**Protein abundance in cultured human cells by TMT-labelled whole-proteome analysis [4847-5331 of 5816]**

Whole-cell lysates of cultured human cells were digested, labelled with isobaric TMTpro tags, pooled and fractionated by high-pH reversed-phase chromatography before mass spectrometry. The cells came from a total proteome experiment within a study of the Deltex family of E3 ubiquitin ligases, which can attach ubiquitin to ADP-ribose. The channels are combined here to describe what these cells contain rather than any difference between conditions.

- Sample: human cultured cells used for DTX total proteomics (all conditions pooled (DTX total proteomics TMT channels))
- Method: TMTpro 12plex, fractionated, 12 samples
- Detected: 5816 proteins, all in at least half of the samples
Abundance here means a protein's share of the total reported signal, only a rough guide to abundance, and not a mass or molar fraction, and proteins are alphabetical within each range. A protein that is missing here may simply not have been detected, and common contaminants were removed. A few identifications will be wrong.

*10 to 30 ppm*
- AP1S3
- ARMC9
- ATP7A
- ATPAF2
- BECN1
- C2CD5
- CCDC174
- CCDC43
- CD99
- CENPH
- CENPI
- CHD3
- CHMP7
- DDX11
- DFFB
- DOCK1
- EI24
- ENTR1
- FIRRM
- FTSJ1
- GFUS
- HUS1
- INTS6
- ITGA6
- ITPR2
- KAT14
- KPNA5
- KRT8
- LANCL2
- LONRF2
- LPP
- MAGI1
- MAPK12
- MBOAT2
- MINK1
- MIOS
- MMS22L
- MRPS14
- MRS2
- MTG1
- MTMR6
- NARF
- NKIRAS2
- NPTX1
- NSUN6
- OFD1
- PCCB
- PLCD3
- PLEKHA1
- PMF1
- PNMA2
- POLR2G
- PPP1R13B
- PRR14L
- RAB32
- RAB6B
- RAB8B
- RAB9A
- RBM18
- RNF10
- ROMO1
- RSBN1
- SARAF
- SELENOI
- SELENOT
- SLC35F2
- SLC38A10
- SMG9
- SNX18
- SP2
- SPRTN
- SUPT7L
- TEFM
- TMEM70
- TOM1L1
- TRABD
- TRIT1
- TTC12
- TUSC2
- UBE2R2
- USP20
- VPS13C
- ZDHHC17

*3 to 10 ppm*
- ABCB6
- ABHD16A
- ABHD17B
- ACSF2
- AEBP2
- AFF1
- AGA
- AGO1/AGO4
- AIG1
- AKIRIN2
- ALDH1A2
- ALG11
- ANGEL1
- ANGEL2
- ANKRD11
- ANKRD13A
- ANKRD27
- ANKRD39
- ANO6
- ANXA1
- AP1G2
- AP1S2
- AP5Z1
- APPBP2
- ARHGEF10
- ARHGEF7
- ARK2N
- ARL13B
- ARRB1
- ASL
- ASMTL
- ATAT1
- ATG13
- ATP13A3
- AVL9
- B3GLCT
- BAG1
- BBS7
- BCAR1
- BCL11A
- BIN1
- BRK1
- BTN2A1
- C11orf54
- C14orf119
- C1orf174
- CACUL1
- CADPS2
- CALCOCO1
- CBX2
- CBX6
- CCNL2
- CDC25C
- CDC42BPA
- CDKN3
- CDS2
- CEBPB
- CELF2
- CEP250
- CEP43
- CFAP36
- CHAC2
- CHCHD1
- CHMP4C
- CHMP6
- CITED1
- CLN6
- CMC2
- COMMD1
- COMMD10
- COQ4
- CPPED1
- CRTC2
- CYB5R4
- CYSTM1
- DAPK3
- DCAF11
- DCP1B
- DCTN6
- DDHD2
- DECR2
- DENND6A
- DERL2
- DGCR8
- DGKZ
- DIAPH2
- DNAJB14
- DNAJC21
- DNM1
- DNMT3A
- EDEM3
- EFHD1
- EGFR
- EIF4EBP1
- EIPR1
- ENO2
- ENOSF1
- EPHA7
- EPS8
- ERGIC3
- ESCO2
- ETHE1
- EVI5
- EXOG
- FAM177A1
- FAM199X
- FAM20B
- FAM234B
- FARS2
- FASTKD1
- FBRS
- FBXL12
- FBXO22
- FBXO30
- FBXO45
- FBXO9
- FCHO2
- FDX2
- FHL3
- FOXC1
- FUCA1
- GAL
- GCAT
- GDAP2
- GDE1
- GLIPR2
- GLTP
- GMEB2
- GNPAT
- GPBP1
- GPCPD1
- GPN3
- GPRIN3
- GPS2
- GSTCD
- GTPBP8
- H1-6
- HDAC8
- HEATR6
- HECA
- HERC4
- HERPUD1
- HOXC9
- HPCAL1
- HS6ST2
- HSPA12A
- IAH1
- ICE1
- ID1
- IFT172
- IFT22
- IFT81
- INPP5K
- INPPL1
- INTS6L
- IP6K1
- IPO13
- ISOC2
- ITGA2
- ITM2B
- ITPRID2
- KCNH8
- KHK
- KIF16B
- KIRREL1
- KLHL18
- KLHL26
- KLHL8
- KMT2B
- L3MBTL2
- L3MBTL3
- LDHC
- LDLR
- LENG8
- LONP2
- LPCAT2
- LPCAT3
- LRR1
- LRRC42
- MACO1
- MAP1A
- MAPK9
- MAPKAPK3
- MBD2
- MBTD1
- MEA1
- MED10
- MED13
- MED6
- MEF2C/MEF2A/MEF2D
- METTL17
- METTL8
- MEX3A
- MFSD10
- MGRN1
- MIB1
- MIDEAS
- MIER3
- MLH1
- MMACHC
- MON1B
- MRPL32
- MSL1
- MTG2
- MTMR9
- MYO9B
- N4BP1
- NAA20
- NAA38
- NACC1
- NAT14
- NCAM1
- NCOA3
- NDEL1
- NDUFC1
- NEK4
- NFAT5
- NFKB2
- NKD2
- NME4
- NPC1
- NRBF2
- NRGN
- NT5C2
- NUFIP1
- OSBPL1A
- OSBPL6
- OVCA2
- P3H3
- P3H4
- PBX2
- PDZD11
- PDZD8
- PEX11B
- PFKFB3
- PHAF1
- PIGG
- PIKFYVE
- PIM3/PIM1
- PJA2
- PLCG2
- PLD2
- PLEKHG3
- PMAIP1
- PNKP
- PNMA8A
- POLR3K
- POU2F1/POU2F3/POU2F2
- POU3F2
- PPM1E
- PPOX
- PPP1R11
- PPT2
- PRDM2
- PRELID3B
- PSEN1
- PSRC1
- PTAR1
- PTGR2
- PTPN12
- PTPRG
- PUS3
- PXK
- Q6ZSR9 – Uncharacterized protein FLJ45252
- QPCTL
- RABEP2
- RABIF
- RALGAPB
- RALGPS2
- RASEF
- RBM47/RBM46/A1CF
- RCCD1
- RERE
- RETREG2
- RHBDD2
- RHOT1
- RICTOR
- RIOK2
- RIOK3
- RIPK2
- RMND1
- RMND5A
- RNF126
- RNF213
- RNF216
- RNPC3
- RPP25L
- RPS27L
- RPS6KA4
- RPS6KA5
- RTEL1
- RUFY3
- RUSF1
- SALL1/SALL3
- SAPCD2
- SARM1
- SDHAF3
- SENP5
- SFXN2
- SGSH
- SH3BP1
- SIRT3
- SIRT5
- SIRT6
- SKA3
- SLAIN2
- SLC12A7
- SLC25A25/SLC25A41/SLC25A23
- SLC25A33
- SLC26A6
- SLC30A9
- SLC35E1
- SLC46A1
- SLC7A6
- SMG5
- SMIM8
- SNAPIN
- SNTB1
- SPG21
- SRC
- SRSF12
- SSBP4
- STX17
- SUFU
- SUN2
- SUOX
- SUPT20H
- TAF1B
- TAF8
- TARBP2
- TBC1D7
- TCEAL1
- TCF3
- TDRD3
- TENM1
- TENM3
- TEPSIN
- TFE3
- TFPT
- THEM4
- THG1L
- TICRR
- TIMM10B
- TIMM29
- TMEM135
- TMEM161B
- TMEM63A
- TNRC6C
- TOPORS
- TPBG
- TRAF3IP1
- TRAF7
- TRIM41
- TRIO
- TRMT10A
- TRMT44
- TRMT61B
- TRPS1
- TRUB2
- TSEN2
- TSSC4
- TTC13
- TTC39C
- TUFT1
- TUT7
- TYSND1
- TYW1/TYW1B
- UACA
- UBR1
- URGCP
- USP3
- USP32
- USP38
- USP4
- UVRAG
- VAV2
- VHL
- VPS28
- VPS39
- VPS41
- VPS53
- VPS8
- VRK3
- VTI1A
- WDR13
- WDR76
- WDTC1
- YBEY
- ZBED5
- ZBTB21
- ZBTB40
- ZBTB7A
- ZFP36L2
- ZFYVE21
- ZNF131
- ZNF275
- ZNF428
- ZNF444
- ZNF507
- ZNF580
- ZNF691
- ZXDC